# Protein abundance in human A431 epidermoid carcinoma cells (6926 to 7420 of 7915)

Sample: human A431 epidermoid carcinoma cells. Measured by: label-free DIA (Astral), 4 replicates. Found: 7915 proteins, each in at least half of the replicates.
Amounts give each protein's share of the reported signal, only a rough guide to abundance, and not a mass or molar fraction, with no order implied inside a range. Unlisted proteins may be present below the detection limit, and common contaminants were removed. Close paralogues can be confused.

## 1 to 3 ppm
gene_name	accession	protein_name
AASDH	Q4L235	Beta-alanine-activating enzyme
ABCC10	Q5T3U5	ATP-binding cassette sub-family C member 10
ABCD1	P33897	ATP-binding cassette sub-family D member 1
ABCG2	Q9UNQ0	Broad substrate specificity ATP-binding cassette transporter ABCG2
ABHD3	Q8WU67	Phospholipase ABHD3
ABHD6	Q9BV23	Monoacylglycerol lipase ABHD6
ABITRAM	Q9NX38	Protein Abitram
ABL2	P42684	Tyrosine-protein kinase ABL2
ACAD10	Q6JQN1	Acyl-CoA dehydrogenase family member 10
ACBD4	Q8NC06	Acyl-CoA-binding domain-containing protein 4
ACOT4	Q8N9L9	Peroxisomal succinyl-coenzyme A thioesterase
ACSM3	Q53FZ2	Acyl-coenzyme A synthetase ACSM3, mitochondrial
ACVR1	Q04771	Activin receptor type-1
ADAMTS12	P58397	A disintegrin and metalloproteinase with thrombospondin motifs 12
ADARB1	P78563	Double-stranded RNA-specific editase 1
ADAT2	Q7Z6V5	tRNA-specific adenosine deaminase 2
ADCY6	O43306	Adenylate cyclase type 6
ADGRG1	Q9Y653	Adhesion G-protein coupled receptor G1
ADGRG6	Q86SQ4	Adhesion G-protein coupled receptor G6
ADSS1	Q8N142	Adenylosuccinate synthetase isozyme 1
AFG1L	Q8WV93	AFG1-like ATPase
AGAP1	Q9UPQ3	Arf-GAP with GTPase, ANK repeat and PH domain-containing protein 1
AGPAT2	O15120	1-acyl-sn-glycerol-3-phosphate acyltransferase beta
AGTPBP1	Q9UPW5	Cytosolic carboxypeptidase 1
AKR1C4/AKR1C3/AKR1C2/…	P17516	Aldo-keto reductase family 1 member C4
ALKBH2	Q6NS38	DNA oxidative demethylase ALKBH2
AMACR	Q9UHK6	Alpha-methylacyl-CoA racemase
ANGEL1	Q9UNK9	Protein angel homolog 1
ANKRD12	Q6UB98	Ankyrin repeat domain-containing protein 12
ANTXR1	Q9H6X2	Anthrax toxin receptor 1
AP5S1	Q9NUS5	AP-5 complex subunit sigma-1
APOL3	O95236	Apolipoprotein L3
AREL1	O15033	Apoptosis-resistant E3 ubiquitin protein ligase 1
ARHGAP23	Q9P227	Rho GTPase-activating protein 23
ARHGAP26	Q9UNA1	Rho GTPase-activating protein 26
ARHGAP32	A7KAX9	Rho GTPase-activating protein 32
ARHGEF35	A5YM69	Rho guanine nucleotide exchange factor 35
ARMCX5	Q6P1M9	Armadillo repeat-containing X-linked protein 5
ATAD2B	Q9ULI0	ATPase family AAA domain-containing protein 2B
ATP9B	O43861	Probable phospholipid-transporting ATPase IIB
AZI2	Q9H6S1	5-azacytidine-induced protein 2
BACE2	Q9Y5Z0	Beta-secretase 2
BANP	Q8N9N5	Protein BANP
BARD1	Q99728	BRCA1-associated RING domain protein 1
BBS4	Q96RK4	BBSome complex member BBS4
BBS7	Q8IWZ6	BBSome complex member BBS7
BCL2	P10415	Apoptosis regulator Bcl-2
BCL7B	Q9BQE9	B-cell CLL/lymphoma 7 protein family member B
BICDL2	A1A5D9	BICD family-like cargo adapter 2
BICRA	Q9NZM4	BRD4-interacting chromatin-remodeling complex-associated protein
BLOC1S2	Q6QNY1	Biogenesis of lysosome-related organelles complex 1 subunit 2
BNC1	Q01954	Zinc finger protein basonuclin-1
BNIP3	Q12983	BCL2/adenovirus E1B 19 kDa protein-interacting protein 3
BORCS7	Q96B45	BLOC-1-related complex subunit 7
BRMS1L	Q5PSV4	Breast cancer metastasis-suppressor 1-like protein
BRWD3	Q6RI45	Bromodomain and WD repeat-containing protein 3
BTBD1	Q9H0C5	BTB/POZ domain-containing protein 1
BTN3A3/BTN3A1/BTN3A2	O00478	Butyrophilin subfamily 3 member A3
C16orf87	Q6PH81	UPF0547 protein C16orf87
C1RL	Q9NZP8	Complement C1r subcomponent-like protein
C2CD3	Q4AC94	C2 domain-containing protein 3
C3orf38	Q5JPI3	Uncharacterized protein C3orf38
C9orf50	Q5SZB4	Uncharacterized protein C9orf50
CAPN15	O75808	Calpain-15
CAPN5	O15484	Calpain-5
CARD10	Q9BWT7	Caspase recruitment domain-containing protein 10
CARD6	Q9BX69	Caspase recruitment domain-containing protein 6
CASP8AP2	Q9UKL3	CASP8-associated protein 2
CBLB	Q13191	E3 ubiquitin-protein ligase CBL-B
CBX2	Q14781	Chromobox protein homolog 2
CCDC32	Q9BV29	Coiled-coil domain-containing protein 32
CCDC85B	Q15834	Coiled-coil domain-containing protein 85B
CCDC91	Q7Z6B0	Coiled-coil domain-containing protein 91
CCND3	P30281	G1/S-specific cyclin-D3
CCNE2	O96020	G1/S-specific cyclin-E2
CDIN1	Q9Y2V0	CDAN1-interacting nuclease 1
CDS1	Q92903	Phosphatidate cytidylyltransferase 1
CEBPZOS	A8MTT3	Protein CEBPZOS
CENATAC	Q86UT8	Centrosomal AT-AC splicing factor
CENPN	Q96H22	Centromere protein N
CENPT	Q96BT3	Centromere protein T
CEP20	Q96NB1	Centrosomal protein 20
CEP89	Q96ST8	Centrosomal protein of 89 kDa
CHD6	Q8TD26	Chromodomain-helicase-DNA-binding protein 6
CHPF	Q8IZ52	Chondroitin sulfate synthase 2
CHST11	Q9NPF2	Carbohydrate sulfotransferase 11
CHST4	Q8NCG5	Carbohydrate sulfotransferase 4
CMC1	Q7Z7K0	COX assembly mitochondrial protein homolog
COL4A1	P02462	Collagen alpha-1(IV) chain
COPZ2	Q9P299	Coatomer subunit zeta-2
CRELD1	Q96HD1	Protein disulfide isomerase CRELD1
CRTC3	Q6UUV7	CREB-regulated transcription coactivator 3
CSPP1	Q1MSJ5	Centrosome and spindle pole-associated protein 1
CTBS	Q01459	Di-N-acetylchitobiase
CTDNEP1	O95476	CTD nuclear envelope phosphatase 1
CTDSP2	O14595	Carboxy-terminal domain RNA polymerase II polypeptide A small phosphatase 2
CTDSPL	O15194	CTD small phosphatase-like protein
CTNNBIP1	Q9NSA3	Beta-catenin-interacting protein 1
CUEDC1	Q9NWM3	CUE domain-containing protein 1
CYREN	Q9BWK5	Cell cycle regulator of non-homologous end joining
DECR2	Q9NUI1	Peroxisomal 2,4-dienoyl-CoA reductase [(3E)-enoyl-CoA-producing]
DENND11	A4D1U4	DENN domain-containing protein 11
DENND3	A2RUS2	DENN domain-containing protein 3
DGKH	Q86XP1	Diacylglycerol kinase eta
DNMT3A	Q9Y6K1	DNA (cytosine-5)-methyltransferase 3A
DOK1	Q99704	Docking protein 1
DONSON	Q9NYP3	Protein downstream neighbor of Son
DOT1L	Q8TEK3	Histone-lysine N-methyltransferase, H3 lysine-79 specific
DRC1	Q96MC2	Dynein regulatory complex protein 1
DSC2	Q02487	Desmocollin-2
DSG3	P32926	Desmoglein-3
DUOX1	Q9NRD9	Dual oxidase 1
DUSP10	Q9Y6W6	Dual specificity protein phosphatase 10
DUSP14	O95147	Dual specificity protein phosphatase 14
DVL1/DVL1P1	O14640	Segment polarity protein dishevelled homolog DVL-1
DXO	O77932	Decapping and exoribonuclease protein
E2F3	O00716	Transcription factor E2F3
E2F6	O75461	Transcription factor E2F6
E4F1	Q66K89	Transcription factor E4F1
EEPD1	Q7L9B9	Endonuclease/exonuclease/phosphatase family domain-containing protein 1
EME1	Q96AY2	Structure-specific endonuclease subunit EME1
ENTPD5	O75356	Nucleoside diphosphate phosphatase ENTPD5
EPC1	Q9H2F5	Enhancer of polycomb homolog 1
EPC2	Q52LR7	Enhancer of polycomb homolog 2
EPHB4	P54760	Ephrin type-B receptor 4
EXO1	Q9UQ84	Exonuclease 1
EXT1	Q16394	Exostosin-1
FAAP100	Q0VG06	Fanconi anemia core complex-associated protein 100
FAM110A	Q9BQ89	Protein FAM110A
FAM117B	Q6P1L5	Protein FAM117B
FAM234B	A2RU67	Protein FAM234B
FAM76B	Q5HYJ3	Protein FAM76B
FAM83A	Q86UY5	Protein FAM83A
FAM8A1	Q9UBU6	Protein FAM8A1
FAM98C	Q17RN3	Protein FAM98C
FAN1	Q9Y2M0	Fanconi-associated nuclease 1
FANCG	O15287	Fanconi anemia group G protein
FBRS	Q9HAH7	Probable fibrosin-1
FBXL8	Q96CD0	F-box/LRR-repeat protein 8
FBXO6	Q9NRD1	F-box only protein 6
FBXW5	Q969U6	F-box/WD repeat-containing protein 5
FEZ2	Q9UHY8	Fasciculation and elongation protein zeta-2
FGD3	Q5JSP0	FYVE, RhoGEF and PH domain-containing protein 3
FILIP1L	Q4L180	Filamin A-interacting protein 1-like
FITM2	Q8N6M3	Acyl-coenzyme A diphosphatase FITM2
FNIP1	Q8TF40	Folliculin-interacting protein 1
FOSB	P53539	Protein FosB
FOXJ2	Q9P0K8	Forkhead box protein J2
FOXRED2	Q8IWF2	FAD-dependent oxidoreductase domain-containing protein 2
FURIN	P09958	Furin
FZD7	O75084	Frizzled-7
FZR1	Q9UM11	Fizzy-related protein homolog
GABPB2	Q8TAK5	GA-binding protein subunit beta-2
GAS2L3	Q86XJ1	GAS2-like protein 3
GID4	Q8IVV7	Glucose-induced degradation protein 4 homolog
GJC1	P36383	Gap junction gamma-1 protein
GK5	Q6ZS86	Glycerol kinase 5
GLRX2	Q9NS18	Glutaredoxin-2, mitochondrial
GMFG	O60234	Glia maturation factor gamma
GNG5	P63218	Guanine nucleotide-binding protein G(I)/G(S)/G(O) subunit gamma-5
GON4L	Q3T8J9	GON-4-like protein
GPATCH2L	Q9NWQ4	G patch domain-containing protein 2-like
GPC1	P35052	Glypican-1
GPCPD1	Q9NPB8	Glycerophosphocholine phosphodiesterase GPCPD1
GTF2H2C	Q6P1K8	General transcription factor IIH subunit 2-like protein
GTF3A	Q92664	Transcription factor IIIA
GUCD1	Q96NT3	Protein GUCD1
HASPIN	Q8TF76	Serine/threonine-protein kinase haspin
HAUS2	Q9NVX0	HAUS augmin-like complex subunit 2
HCFC2	Q9Y5Z7	Host cell factor 2
HENMT1	Q5T8I9	Small RNA 2'-O-methyltransferase
HOXA5	P20719	Homeobox protein Hox-A5
HOXB7	P09629	Homeobox protein Hox-B7
HSPB8	Q9UJY1	Heat shock protein beta-8
ICE1	Q9Y2F5	Little elongation complex subunit 1
IFT70A	Q86WT1	Intraflagellar transport protein 70A
IMMP2L	Q96T52	Mitochondrial inner membrane protease subunit 2
INAVA	Q3KP66	Innate immunity activator protein
ING2	Q9H160	Inhibitor of growth protein 2
ING3	Q9NXR8	Inhibitor of growth protein 3
INO80C	Q6PI98	INO80 complex subunit C
IQSEC2	Q5JU85	IQ motif and SEC7 domain-containing protein 2
IRF9	Q00978	Interferon regulatory factor 9
IRS1	P35568	Insulin receptor substrate 1
ISG20	Q96AZ6	Interferon-stimulated gene 20 kDa protein
ITFG2	Q969R8	KICSTOR complex protein ITFG2
ITGB1BP1	O14713	Integrin beta-1-binding protein 1
ITK	Q08881	Tyrosine-protein kinase ITK/TSK
ITPKA	P23677	Inositol-trisphosphate 3-kinase A
ITPKC	Q96DU7	Inositol-trisphosphate 3-kinase C
JADE3	Q92613	Protein Jade-3
JDP2	Q8WYK2	Jun dimerization protein 2
JMJD4	Q9H9V9	2-oxoglutarate and iron-dependent oxygenase JMJD4
JMJD7	P0C870	Bifunctional peptidase and (3S)-lysyl hydroxylase JMJD7
JRKL	Q9Y4A0	Jerky protein homolog-like
KANSL1	Q7Z3B3	KAT8 regulatory NSL complex subunit 1
KATNAL1	Q9BW62	Katanin p60 ATPase-containing subunit A-like 1
KATNBL1	Q9H079	KATNB1-like protein 1
KAZN	Q674X7	Kazrin
KBTBD6/KBTBD7	Q86V97	Kelch repeat and BTB domain-containing protein 6
KCTD1	Q719H9	BTB/POZ domain-containing protein KCTD1
KCTD18	Q6PI47	BTB/POZ domain-containing protein KCTD18
KCTD21	Q4G0X4	BTB/POZ domain-containing protein KCTD21
KDM5B	Q9UGL1	Lysine-specific demethylase 5B
KDM6A	O15550	Lysine-specific demethylase 6A
KIAA0586	Q9BVV6	Protein TALPID3
KLF5	Q13887	Krueppel-like factor 5
KLHL12	Q53G59	Kelch-like protein 12
KLHL22	Q53GT1	Kelch-like protein 22
KLHL26	Q53HC5	Kelch-like protein 26
KLHL42	Q9P2K6	Kelch-like protein 42
KMT5C	Q86Y97	Histone-lysine N-methyltransferase KMT5C
LARP1B	Q659C4	La-related protein 1B
LIMK1	P53667	LIM domain kinase 1
LIN37	Q96GY3	Protein lin-37 homolog
LMBR1	Q8WVP7	Limb region 1 protein homolog
LNX1	Q8TBB1	E3 ubiquitin-protein ligase LNX
LPIN2	Q92539	Phosphatidate phosphatase LPIN2
LRIF1	Q5T3J3	Ligand-dependent nuclear receptor-interacting factor 1
LRP10	Q7Z4F1	Low-density lipoprotein receptor-related protein 10
LRP11	Q86VZ4	Low-density lipoprotein receptor-related protein 11
LRRC14	Q15048	Leucine-rich repeat-containing protein 14
LRRC8B	Q6P9F7	Volume-regulated anion channel subunit LRRC8B
MAFK	O60675	Transcription factor MafK
MAN2A2	P49641	Alpha-mannosidase 2x
MAP2K5	Q13163	Dual specificity mitogen-activated protein kinase kinase 5
MAP3K1	Q13233	Mitogen-activated protein kinase kinase kinase 1
MAPK12	P53778	Mitogen-activated protein kinase 12
MAPKBP1	O60336	Mitogen-activated protein kinase-binding protein 1
MAST2	Q6P0Q8	Microtubule-associated serine/threonine-protein kinase 2
MBD1	Q9UIS9	Methyl-CpG-binding domain protein 1
MBTD1	Q05BQ5	MBT domain-containing protein 1
MBTPS1	Q14703	Membrane-bound transcription factor site-1 protease
MBTPS2	O43462	Membrane-bound transcription factor site-2 protease
MCL1	Q07820	Induced myeloid leukemia cell differentiation protein Mcl-1
MCM9	Q9NXL9	DNA helicase MCM9
MECOM	Q03112	Histone-lysine N-methyltransferase MECOM
MED22	Q15528	Mediator of RNA polymerase II transcription subunit 22
MED26	O95402	Mediator of RNA polymerase II transcription subunit 26
MEGF8	Q7Z7M0	Multiple epidermal growth factor-like domains protein 8
METAP1D	Q6UB28	Methionine aminopeptidase 1D, mitochondrial
METTL21A	Q8WXB1	Protein N-lysine methyltransferase METTL21A
MEX3D	Q86XN8	RNA-binding protein MEX3D
MFGE8	Q08431	Lactadherin
MFSD3	Q96ES6	Major facilitator superfamily domain-containing protein 3
MFSD8	Q8NHS3	Major facilitator superfamily domain-containing protein 8
MICAL1	Q8TDZ2	[F-actin]-monooxygenase MICAL1
MINDY1	Q8N5J2	Ubiquitin carboxyl-terminal hydrolase MINDY-1
MINDY2	Q8NBR6	Ubiquitin carboxyl-terminal hydrolase MINDY-2
MKS1	Q9NXB0	Tectonic-like complex member MKS1
MLH3	Q9UHC1	DNA mismatch repair protein Mlh3
MLXIP	Q9HAP2	MLX-interacting protein
MMAA	Q8IVH4	Methylmalonic aciduria type A protein, mitochondrial
MOB3B	Q86TA1	MOB kinase activator 3B
MON1A	Q86VX9	Vacuolar fusion protein MON1 homolog A
MROH1	Q8NDA8	Maestro heat-like repeat-containing protein family member 1
MSL2	Q9HCI7	E3 ubiquitin-protein ligase MSL2
MTERF1	Q99551	Transcription termination factor 1, mitochondrial
MTFR1L	Q9H019	Mitochondrial fission regulator 1-like
MTG2	Q9H4K7	Mitochondrial ribosome-associated GTPase 2
MTMR10	Q9NXD2	Myotubularin-related protein 10
MTMR4	Q9NYA4	Phosphatidylinositol-3,5-bisphosphate 3-phosphatase MTMR4
MTRF1L	Q9UGC7	Peptide chain release factor 1-like, mitochondrial
MTSS2	Q765P7	Protein MTSS 2
MUC1	P15941	Mucin-1
MUS81	Q96NY9	Structure-specific endonuclease subunit MUS81
MYPN	Q86TC9	Myopalladin
NCKAP5L	Q9HCH0	Nck-associated protein 5-like
NCOA1	Q15788	Nuclear receptor coactivator 1
NCOA4	Q13772	Nuclear receptor coactivator 4
NDUFB1	O75438	NADH dehydrogenase [ubiquinone] 1 beta subcomplex subunit 1
NEDD9	Q14511	Enhancer of filamentation 1
NEIL2	Q969S2	Endonuclease 8-like 2
NEO1	Q92859	Neogenin
NFIX	Q14938	Nuclear factor 1 X-type
NKAPD1	Q6ZUT1	Uncharacterized protein NKAPD1
NLRP10	Q86W26	NACHT, LRR and PYD domains-containing protein 10
NMNAT3	Q96T66	Nicotinamide/nicotinic acid mononucleotide adenylyltransferase 3
NSD1	Q96L73	Histone-lysine N-methyltransferase, H3 lysine-36 specific
NT5DC3	Q86UY8	5'-nucleotidase domain-containing protein 3
NUDT18	Q6ZVK8	8-oxo-dGDP phosphatase NUDT18
OPHN1	O60890	Oligophrenin-1
OSMR	Q99650	Oncostatin-M-specific receptor subunit beta
OXNAD1	Q96HP4	Oxidoreductase NAD-binding domain-containing protein 1
P2RX4	Q99571	P2X purinoceptor 4
P4HTM	Q9NXG6	Transmembrane prolyl 4-hydroxylase
PALM3	A6NDB9	Paralemmin-3
PCDH1	Q08174	Protocadherin-1
PDE8A	O60658	High affinity cAMP-specific and IBMX-insensitive 3',5'-cyclic phosphodiesterase 8A
PEG10	Q86TG7	Retrotransposon-derived protein PEG10
PGM2L1	Q6PCE3	Glucose 1,6-bisphosphate synthase
PHETA1	Q8N4B1	Sesquipedalian-1
PHF1	O43189	PHD finger protein 1
PHF12	Q96QT6	PHD finger protein 12
PIGBOS1	A0A0B4J2F0	Protein PIGBOS1
PIGQ	Q9BRB3	Phosphatidylinositol N-acetylglucosaminyltransferase subunit Q
PIGW	Q7Z7B1	Glucosaminyl-phosphatidylinositol-acyltransferase PIGW
PIP5K1C	O60331	Phosphatidylinositol 4-phosphate 5-kinase type-1 gamma
PKNOX1	P55347	Homeobox protein PKNOX1
PLEKHG2	Q9H7P9	Pleckstrin homology domain-containing family G member 2
PLEKHM1	Q9Y4G2	Pleckstrin homology domain-containing family M member 1
PLLP	Q9Y342	Plasmolipin
PLPP6	Q8IY26	Polyisoprenoid diphosphate/phosphate phosphohydrolase PLPP6
PLTP	P55058	Phospholipid transfer protein
PMF1	Q6P1K2	Polyamine-modulated factor 1
PNPLA8	Q9NP80	Calcium-independent phospholipase A2-gamma
POLH	Q9Y253	DNA polymerase eta
POLL	Q9UGP5	DNA polymerase lambda
POLR2J3/POLR2J/POLR2J2	Q9H1A7	DNA-directed RNA polymerase II subunit RPB11-b2
POM121/POM121C	Q96HA1	Nuclear envelope pore membrane protein POM 121
POMGNT1	Q8WZA1	Protein O-linked-mannose beta-1,2-N-acetylglucosaminyltransferase 1
POMGNT2	Q8NAT1	Protein O-linked-mannose beta-1,4-N-acetylglucosaminyltransferase 2
POP5	Q969H6	Ribonuclease P/MRP protein subunit POP5
PPIP5K1	Q6PFW1	Inositol hexakisphosphate and diphosphoinositol-pentakisphosphate kinase 1
PPT2	Q9UMR5	Lysosomal thioesterase PPT2
PPTC7	Q8NI37	Protein phosphatase PTC7 homolog
PRAG1	Q86YV5	Inactive tyrosine-protein kinase PRAG1
PRKCQ	Q04759	Protein kinase C theta type
PROSER1	Q86XN7	Proline and serine-rich protein 1
PRR3	P79522	Proline-rich protein 3
PSD4	Q8NDX1	PH and SEC7 domain-containing protein 4
PTCD2	Q8WV60	Pentatricopeptide repeat-containing protein 2, mitochondrial
PTOV1	Q86YD1	Prostate tumor-overexpressed gene 1 protein
PWWP2B	Q6NUJ5	PWWP domain-containing protein 2B
PXDC1	Q5TGL8	PX domain-containing protein 1
RAB19	A4D1S5	Ras-related protein Rab-19
RAD51B	O15315	DNA repair protein RAD51 homolog 2
RAPGEF1	Q13905	Rap guanine nucleotide exchange factor 1
RAPH1	Q70E73	Ras-associated and pleckstrin homology domains-containing protein 1
RASSF8	Q8NHQ8	Ras association domain-containing protein 8
RCHY1	Q96PM5	RING finger and CHY zinc finger domain-containing protein 1
REV1	Q9UBZ9	DNA repair protein REV1
RFX7	Q2KHR2	DNA-binding protein RFX7
RGPD8/RGPD5	O14715	RANBP2-like and GRIP domain-containing protein 8
RIC1	Q4ADV7	Guanine nucleotide exchange factor subunit RIC1
RIN3	Q8TB24	Ras and Rab interactor 3
RMDN2	Q96LZ7	Regulator of microtubule dynamics protein 2
RMI1	Q9H9A7	RecQ-mediated genome instability protein 1
RNF141	Q8WVD5	RING finger protein 141
RNF170	Q96K19	E3 ubiquitin-protein ligase RNF170
RNF34	Q969K3	E3 ubiquitin-protein ligase RNF34
RNF5	Q99942	E3 ubiquitin-protein ligase RNF5
RPGRIP1L	Q68CZ1	Protein fantom
RPP21	Q9H633	Ribonuclease P protein subunit p21
RPS6KC1	Q96S38	Ribosomal protein S6 kinase delta-1
RTTN	Q86VV8	Rotatin
S1PR2	O95136	Sphingosine 1-phosphate receptor 2
SAMD12	Q8N8I0	Sterile alpha motif domain-containing protein 12
SAMD4A	Q9UPU9	Protein Smaug homolog 1
SCAI	Q8N9R8	Protein SCAI
SCAPER	Q9BY12	S phase cyclin A-associated protein in the endoplasmic reticulum
SCNM1	Q9BWG6	Sodium channel modifier 1
SELENOK	Q9Y6D0	Selenoprotein K
SEMA4C	Q9C0C4	Semaphorin-4C
SENP5	Q96HI0	Sentrin-specific protease 5
SENP6	Q9GZR1	Sentrin-specific protease 6
SENP7	Q9BQF6	Sentrin-specific protease 7
SEPSECS	Q9HD40	O-phosphoseryl-tRNA(Sec) selenium transferase
SGMS1	Q86VZ5	Phosphatidylcholine:ceramide cholinephosphotransferase 1
SGSM3	Q96HU1	Small G protein signaling modulator 3
SH3BGRL2	Q9UJC5	SH3 domain-binding glutamic acid-rich-like protein 2
SHB	Q15464	SH2 domain-containing adapter protein B
SHFL	Q9NUL5	Shiftless antiviral inhibitor of ribosomal frameshifting protein
SHPRH	Q149N8	E3 ubiquitin-protein ligase SHPRH
SHQ1	Q6PI26	Protein SHQ1 homolog
SIAH2	O43255	E3 ubiquitin-protein ligase SIAH2
SINHCAF	Q9NP50	SIN3-HDAC complex-associated factor
SIRPA	P78324	Tyrosine-protein phosphatase non-receptor type substrate 1
SIX5	Q8N196	Homeobox protein SIX5
SKI	P12755	Ski oncogene
SKIL	P12757	Ski-like protein
SLC2A9	Q9NRM0	Solute carrier family 2, facilitated glucose transporter member 9
SLC35B1	P78383	Solute carrier family 35 member B1
SLC35B3	Q9H1N7	Adenosine 3'-phospho 5'-phosphosulfate transporter 2
SLC35C1	Q96A29	GDP-fucose transporter 1
SLC35E1	Q96K37	Solute carrier family 35 member E1
SLC39A10	Q9ULF5	Zinc transporter ZIP10
SLC6A11	P48066	Sodium- and chloride-dependent GABA transporter 3
SLC8B1	Q6J4K2	Mitochondrial sodium/calcium exchanger protein
SLF2	Q8IX21	SMC5-SMC6 complex localization factor protein 2
SMCR8	Q8TEV9	Guanine nucleotide exchange protein SMCR8
SNAPC4	Q5SXM2	snRNA-activating protein complex subunit 4
SNX13	Q9Y5W8	Sorting nexin-13
SNX16	P57768	Sorting nexin-16
SNX29	Q8TEQ0	Sorting nexin-29
SOX13	Q9UN79	Transcription factor SOX-13
SPPL2B	Q8TCT7	Signal peptide peptidase-like 2B
SREBF2	Q12772	Sterol regulatory element-binding protein 2
SSBP3	Q9BWW4	Single-stranded DNA-binding protein 3
SSBP4	Q9BWG4	Single-stranded DNA-binding protein 4
SSH2	Q76I76	Protein phosphatase Slingshot homolog 2
SSX2IP	Q9Y2D8	Afadin- and alpha-actinin-binding protein
ST3GAL4	Q11206	CMP-N-acetylneuraminate-beta-galactosamide-alpha-2,3-sialyltransferase 4
STARD3	Q14849	StAR-related lipid transfer protein 3
STARD9	Q9P2P6	StAR-related lipid transfer protein 9
STK17B	O94768	Serine/threonine-protein kinase 17B
STK35	Q8TDR2	Serine/threonine-protein kinase 35
STN1	Q9H668	CST complex subunit STN1
STRIP2	Q9ULQ0	Striatin-interacting protein 2
STYX	Q8WUJ0	Serine/threonine/tyrosine-interacting protein
SUPT20H	Q8NEM7	Transcription factor SPT20 homolog
SUPT7L	O94864	STAGA complex 65 subunit gamma
SZT2	Q5T011	KICSTOR complex protein SZT2
TAFAZZIN	Q16635	Tafazzin
TANGO2	Q6ICL3	Transport and Golgi organization protein 2 homolog
TANK	Q92844	TRAF family member-associated NF-kappa-B activator
TAPT1	Q6NXT6	Transmembrane anterior posterior transformation protein 1 homolog
TBC1D20	Q96BZ9	TBC1 domain family member 20
TBC1D22B	Q9NU19	TBC1 domain family member 22B
TBC1D31	Q96DN5	TBC1 domain family member 31
TBC1D7	Q9P0N9	TBC1 domain family member 7
TBC1D8B	Q0IIM8	TBC1 domain family member 8B
TCAF2	A6NFQ2	TRPM8 channel-associated factor 2
TEAD3	Q99594	Transcriptional enhancer factor TEF-5
TEDC1	Q86SX3	Tubulin epsilon and delta complex protein 1
TEDC2	Q7L2K0	Tubulin epsilon and delta complex protein 2
TEPSIN	Q96N21	AP-4 complex accessory subunit Tepsin
TERF1	P54274	Telomeric repeat-binding factor 1
TFCP2L1	Q9NZI6	Transcription factor CP2-like protein 1
TFE3	P19532	Transcription factor E3
TFPT	P0C1Z6	TCF3 fusion partner
TGFBR1	P36897	TGF-beta receptor type-1
TINF2	Q9BSI4	TERF1-interacting nuclear factor 2
TJP3	O95049	Tight junction protein ZO-3
TLCD3A	Q8TBR7	TLC domain-containing protein 3A
TLE4/TLE1	Q04727	Transducin-like enhancer protein 4
TMCC1	O94876	Transmembrane and coiled-coil domains protein 1
TMCC3	Q9ULS5	Transmembrane and coiled-coil domain protein 3
TMCO4	Q5TGY1	Transmembrane and coiled-coil domain-containing protein 4
TMEM102	Q8N9M5	Transmembrane protein 102
TMEM115	Q12893	Transmembrane protein 115
TMEM131L	A2VDJ0	Transmembrane protein 131-like
TMEM147	Q9BVK8	BOS complex subunit TMEM147
TMEM168	Q9H0V1	Transmembrane protein 168
TMEM222	Q9H0R3	Transmembrane protein 222
TMEM59	Q9BXS4	Transmembrane protein 59
TMEM9B	Q9NQ34	Transmembrane protein 9B
TNKS	O95271	Poly [ADP-ribose] polymerase tankyrase-1
TOB1	P50616	Protein Tob1
TOMM5	Q8N4H5	Mitochondrial import receptor subunit TOM5 homolog
TOR2A	Q5JU69	Torsin-2A
TPST1	O60507	Protein-tyrosine sulfotransferase 1
TPST2	O60704	Protein-tyrosine sulfotransferase 2
TRAF1	Q13077	TNF receptor-associated factor 1
TRAF3	Q13114	TNF receptor-associated factor 3
TRAF3IP2	O43734	E3 ubiquitin ligase TRAF3IP2
TRAF4	Q9BUZ4	TNF receptor-associated factor 4
TRDMT1	O14717	tRNA (cytosine(38)-C(5))-methyltransferase
TRMT2B	Q96GJ1	tRNA (uracil-5-)-methyltransferase homolog B
TRPM7	Q96QT4	Transient receptor potential cation channel subfamily M member 7
TSKU	Q8WUA8	Tsukushi
TSPAN31	Q12999	Tetraspanin-31
TTC39A	Q5SRH9	Tetratricopeptide repeat protein 39A
TTC7B	Q86TV6	Tetratricopeptide repeat protein 7B
TTC8	Q8TAM2	Tetratricopeptide repeat protein 8
TWNK	Q96RR1	Twinkle mtDNA helicase
TXNDC11	Q6PKC3	Thioredoxin domain-containing protein 11
TXNDC15	Q96J42	Thioredoxin domain-containing protein 15
TYW5	A2RUC4	tRNA wybutosine-synthesizing protein 5
UBE2E1	P51965	Ubiquitin-conjugating enzyme E2 E1
UBN2	Q6ZU65	Ubinuclein-2
UBXN8	O00124	UBX domain-containing protein 8
USF1	P22415	Upstream stimulatory factor 1
USP37	Q86T82	Ubiquitin carboxyl-terminal hydrolase 37
USP42	Q9H9J4	Ubiquitin carboxyl-terminal hydrolase 42
VPS13B	Q7Z7G8	Intermembrane lipid transfer protein VPS13B
VPS54	Q9P1Q0	Vacuolar protein sorting-associated protein 54
WDFY2	Q96P53	WD repeat and FYVE domain-containing protein 2
WHR1	P49842	Winged helix repair factor 1
WWC1	Q8IX03	Protein KIBRA
WWC2	Q6AWC2	Protein WWC2
XRCC3	O43542	DNA repair protein XRCC3
YDJC	A8MPS7	Carbohydrate deacetylase
YIPF6	Q96EC8	Protein YIPF6
ZBED1	O96006	E3 SUMO-protein ligase ZBED1
ZBTB2	Q8N680	Zinc finger and BTB domain-containing protein 2
ZBTB40	Q9NUA8	Zinc finger and BTB domain-containing protein 40
ZCCHC4	Q9H5U6	rRNA N(6)-adenosine-methyltransferase ZCCHC4
ZDHHC14	Q8IZN3	Palmitoyltransferase ZDHHC14
ZDHHC18	Q9NUE0	Palmitoyltransferase ZDHHC18
ZDHHC6	Q9H6R6	Palmitoyltransferase ZDHHC6
ZER1	Q7Z7L7	Protein zer-1 homolog
ZFAND3	Q9H8U3	AN1-type zinc finger protein 3
ZFYVE9	O95405	Zinc finger FYVE domain-containing protein 9
ZHX1	Q9UKY1	Zinc fingers and homeoboxes protein 1
ZNF121	P58317	Zinc finger protein 121
ZNF292	O60281	Zinc finger protein 292
ZNF395	Q9H8N7	Zinc finger protein 395
ZNF410	Q86VK4	Zinc finger protein 410
ZNF512B	Q96KM6	Zinc finger protein 512B
ZNF581	Q9P0T4	Zinc finger protein 581
ZNF618	Q5T7W0	Zinc finger protein 618
ZNF691	Q5VV52	Zinc finger protein 691
ZNG1B/ZNG1A	Q8IUF1	Zinc-regulated GTPase metalloprotein activator 1B
ZXDC	Q2QGD7	Zinc finger protein ZXDC